Title: Band 4.1 (Q59F12), Homo sapiens

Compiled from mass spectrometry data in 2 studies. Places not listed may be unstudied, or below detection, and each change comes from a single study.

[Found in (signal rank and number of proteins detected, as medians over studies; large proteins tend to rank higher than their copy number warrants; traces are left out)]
• MAST109 cells [no. 3500 of 8700 (1 study)]
• KCNR cells [no. 3500 of 8700 (1 study)]
• Mast97 cells [no. 3600 of 8700 (1 study)]
• AML cells [no. 3200 of 5700 (1 study)]